Glycine max LOC100802032 Ferredoxin--NADP reductase, chloroplastic

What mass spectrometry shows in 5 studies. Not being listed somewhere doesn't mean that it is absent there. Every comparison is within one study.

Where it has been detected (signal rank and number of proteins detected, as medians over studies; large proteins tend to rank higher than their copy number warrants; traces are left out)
- leaf (Glycine max with Tetranychus urticae): rank 200 of 840 (1 study)
- leaf: rank 560 of 1800 (4 studies, 96 to 900)
- alternative protein food: rank 1800 of 4300 (1 study)

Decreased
- leaves of soybean plants (Glycine max); Tetranychus urticae infestation (21 days) vs not infested: 1.7× (n=3)